Selenoprotein P (SELENOP), Homo sapiens [P49908]

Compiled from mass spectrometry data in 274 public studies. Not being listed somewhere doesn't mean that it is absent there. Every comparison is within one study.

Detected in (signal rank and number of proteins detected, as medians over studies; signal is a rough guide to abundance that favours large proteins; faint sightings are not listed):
surgical drain fluid | rank 190 of 1700 (1 study)
bile | rank 210 of 2000 (2 studies, 70 to 350)
aortic valve | rank 300 of 3800 (1 study)
follicular fluid | rank 130 of 590 (2 studies, 100 to 160)
drain fluid | rank 220 of 1500 (1 study)
mural thrombus | rank 300 of 1700 (1 study)
exhaled breath condensate | rank 120 of 270 (1 study)
amniotic fluid | rank 310 of 1700 (2 studies, 210 to 410)
blood plasma (Homo sapiens with Severe acute respiratory syndrome coronavirus 2) | rank 130 of 290 (1 study)
blood serum | rank 150 of 390 (25 studies, middle half 120 to 160)
blood plasma | rank 150 of 350 (60 studies, middle half 140 to 170)
synovial fluid | rank 170 of 400 (2 studies, 140 to 190)
exhaled breath condensate (Homo sapiens with Mycobacterium tuberculosis) | rank 160 of 240 (1 study)
aqueous humor | rank 280 of 740 (6 studies, 110 to 310)
cerebrospinal fluid | rank 290 of 780 (27 studies, middle half 240 to 330)
dermal interstitial fluid | rank 240 of 480 (1 study)
tear fluid | rank 620 of 3000 (5 studies, 200 to 1500)
breast milk | rank 260 of 460 (1 study)
nucleus pulposus | rank 370 of 830 (1 study)
NP/inner annulus fibrosus | rank 410 of 990 (1 study)
vitreous humor | rank 330 of 600 (2 studies, 300 to 360)
inner annulus fibrosus | rank 440 of 970 (1 study)
semen | rank 520 of 1300 (2 studies, 310 to 730)
colon organoids | rank 1200 of 6800 (1 study)
urine | rank 720 of 2200 (5 studies, 610 to 1600)
carotid atherosclerotic plaque | rank 860 of 3000 (2 studies, 690 to 1000)
mitral valve | rank 900 of 3000 (1 study)
nasal secretions | rank 700 of 1400 (1 study)
meninges | rank 1100 of 3100 (1 study)
coronary artery | rank 600 of 880 (1 study)
pancreatic stroma | rank 1500 of 5300 (1 study)
infrarenal aorta | rank 1100 of 2300 (1 study)
synovial membrane | rank 1900 of 7000 (1 study)
lymph node perfusate | rank 900 of 1500 (1 study)
breast | rank 1600 of 4400 (2 studies, 890 to 2200)
sonicate fluid | rank 1100 of 1900 (2 studies, 580 to 1500)
blood | rank 1500 of 3400 (1 study)
thoracic aorta | rank 2200 of 6800 (1 study)
bronchoalveolar lavage fluid | rank 1200 of 1900 (4 studies, 450 to 1400)
outer annulus fibrosus | rank 1100 of 1500 (1 study)
sperm | rank 2000 of 5000 (3 studies, 1300 to 3400)
monocytes | rank 1600 of 3000 (1 study)
liver metastasis | rank 2500 of 7000 (1 study)
liver spheroids | rank 2400 of 5900 (1 study)
kidney | rank 2100 of 4500 (1 study)
pleura | rank 2400 of 5500 (1 study)
blood platelets | rank 2000 of 3700 (2 studies, 1700 to 2300)
hepatocyte spheroids | rank 2000 of 3700 (1 study)
lung | rank 3200 of 8300 (2 studies, 2700 to 3600)
urinary bladder | rank 2400 of 4600 (1 study)
skin | rank 2500 of 5000 (4 studies, 1200 to 3100)
skull | rank 2400 of 4200 (2 studies, 2100 to 2700)
choroid plexus organoids | rank 2900 of 6300 (1 study)
myocardium | rank 2900 of 6000 (1 study)
left ventricle | rank 2900 of 5600 (4 studies, 2700 to 3300)
platelets | rank 2400 of 3500 (3 studies, 410 to 2800)
metastatic pancreatic ductal adenocarcinoma tumor | rank 3400 of 7000 (1 study)
right atrium | rank 3000 of 5200 (2 studies, 2800 to 3200)
kidney tubulointerstitium | rank 3400 of 6800 (1 study)
liver | rank 3300 of 6600 (4 studies, 2900 to 5000)
left atrium | rank 3000 of 5300 (1 study)
heart left ventricle | rank 3500 of 6800 (2 studies, 3300 to 3600)
lung tumor | rank 3500 of 6800 (2 studies, 3300 to 3700)
peripheral blood mononuclear cells | rank 3500 of 6500 (2 studies, 3100 to 4000)
melanoma | rank 3500 of 6100 (2 studies, 3200 to 3900)
mammary xenograft tumor (Homo sapiens with Mus musculus) | rank 4200 of 8100 (1 study)
Huh7 cells | rank 4100 of 7400 (1 study)
anterior lens capsule | rank 3600 of 5500 (1 study)
interventricular septum | rank 3600 of 5400 (1 study)
pancreatic tumor | rank 4500 of 8200 (2 studies, 4000 to 5000)
craniopharyngioma | rank 3600 of 5300 (1 study)
colorectal tumor | rank 5300 of 10000 (1 study)
head and neck squamous cell carcinoma tumor | rank 5100 of 9200 (1 study)
ovarian tumor | rank 5100 of 8900 (1 study)
medulloblastoma | rank 5600 of 8200 (1 study)
medulloblastoma tumor | rank 5700 of 8300 (1 study)

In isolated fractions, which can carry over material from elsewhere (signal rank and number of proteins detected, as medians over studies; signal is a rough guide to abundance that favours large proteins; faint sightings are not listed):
blood plasma, perchloric acid-soluble fraction | rank 22 of 660 (1 study)
iPSC-derived cardiomyocytes, culture medium | rank 100 of 1500 (1 study)
cerebrospinal fluid, bead-enriched fraction | rank 100 of 880 (1 study)
blood serum, depleted of abundant proteins | rank 98 of 580 (11 studies, middle half 92 to 120)
blood plasma, depleted of abundant proteins | rank 110 of 650 (26 studies, middle half 91 to 140)
pericardial fluid, depleted of abundant proteins | rank 86 of 380 (1 study)
synovial fluid, depleted of abundant proteins | rank 100 of 350 (1 study)
aqueous humor, depleted of abundant proteins | rank 140 of 530 (1 study)
blood plasma, extracellular vesicles | rank 240 of 1500 (5 studies, 88 to 370)
amniotic fluid, depleted of abundant proteins (Homo sapiens with Human cytomegalovirus) | rank 270 of 960 (1 study)
aorta, heparin cation exchange peak | rank 460 of 1900 (1 study)

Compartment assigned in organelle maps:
nucleus (UniProt gives secreted) | NCI-H727 cells

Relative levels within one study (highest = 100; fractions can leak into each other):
BT-549 cells 100, HCC1569 cells 41, HCC1954 cells 20, SK-BR-3 cells 18, down to MCF7 cells 10
COG-LL-317 cells 100, KARPAS-45 cells 42, Kasumi-10 cells 31, COG-LL-332h cells 16, down to BE-13 cells 2
skull 100, pelvis 44, vertebra 42
stromal vascular fraction 100

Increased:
MIS-C fully recovered vs MIS-C acute stage, in blood plasma of children: 2.9-fold (n=8)
second vs first blood sample during COVID-19 hospitalization, in serum of adults hospitalized with severe COVID-19: 1.8-fold (n=27)
third vs first blood sample during COVID-19 hospitalization, in serum of adults hospitalized with severe COVID-19: 1.9-fold (n=23)
0.1% blood spike-in vs no blood, in cerebrospinal fluid from human donors: 2.4-fold (n=4)
orthochromatic stage vs polychromatophilic stage, in FACS-sorted erythroid cells from in vitro differentiation of human CD34+ hematopoietic stem and progenitor cells: 1.6-fold (n=4)
non-peripartum cardiomyopathy vs healthy donors, in left ventricular myocardium of adult women: 1.6-fold (n=4)
10 mM FAC with copper vs untreated, in human Huh7 hepatoma cells: 1.5-fold (n=4)
lymphocyte-rich hepatocellular carcinoma vs adjacent normal tissue, in formalin-fixed paraffin-embedded liver tissue from patients with hepatocellular carcinoma: 1.6-fold (n=13)
crenolanib vs PDGFB, in conditioned medium of human pancreatic stellate cells: 3.5-fold (n=3)
CKD stage 5 vs healthy controls, in urine of adult people: 22-fold (n=6)
CKD stage 5 vs CKD stage 1, in urine of adult people: 13-fold (n=9)
pulmonary tuberculosis vs lung cancer, in urine of adult people: 2.2-fold (n=15)
recipients 4 weeks after transplantation vs donors before transplantation, in urine of people in living kidney transplantation: 3.4-fold (n=23)
reconditioning with whole blood vs decellularized, in tissue-engineered human veins: 3.9-fold (n=15)

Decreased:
adrenocortical tumour vs normal adrenal tissue, in adrenal gland tissue from children: 2.1-fold (n=32)
about 31-33 weeks vs about 20 weeks of gestation, in albumin-depleted amniotic fluid from pregnant women: 1.3-fold (n=7)
acute-phase COVID-19 vs recovery phase, in blood plasma proteins enriched on silica beads from COVID-19 patients: 2.3-fold (n=16)
MIS-C acute stage vs febrile viral infection, in blood plasma of children: 2.3-fold (n=16)
7 days storage vs immediate processing, citrate tube, in large extracellular vesicles isolated from blood plasma of healthy adults: 17-fold (n=3)
severe vs mild COVID-19, in extracellular vesicles isolated from human blood plasma: 1.6-fold (n=8)
gastric carcinoma after surgery vs healthy controls, in low molecular weight protein fraction of human serum: 1.7-fold (n=13)
COVID-19 patients vs healthy controls, in high-abundance-protein-depleted serum from adult humans: 1.4-fold (n=7)
ARDS vs healthy controls, in serum from human adults: 2.2-fold (n=5)
triple-negative breast tumor vs matched adjacent non-tumor tissue, in surgically resected breast tissue from patients with triple-negative breast cancer: 4.6-fold (n=9)

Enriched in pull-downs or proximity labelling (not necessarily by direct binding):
OxPAPC liposome pull-down vs PAPC liposome pull-down, CHAPS eluate, in streptavidin-bead pull-downs from pooled human blood plasma: 2.3-fold (n=3)
OxPAPC liposome pull-down vs PAPC liposome pull-down, SDS eluate, in streptavidin-bead pull-downs from pooled human blood plasma: 2.5-fold (n=3)
biotinylated glycoproteins vs non-biotinylated background, parental cells, in culture medium of human 293T cells: quantified only in PAR secretome (n=4)

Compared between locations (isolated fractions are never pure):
skull vs pelvis, in Homo sapiens: 2.3-fold higher (n=15)
skull vs vertebra, in Homo sapiens: 2.4-fold higher (n=15)
subacromial bursa vs supraspinatus tendon, in Homo sapiens: 2.3-fold lower (n=7)

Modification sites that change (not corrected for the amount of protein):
S266 phosphorylation (P49908): CRP-XL (10 µg/ml, 5 min) vs resting, in washed blood platelets from healthy adult volunteers: 1.3-fold lower (n=5)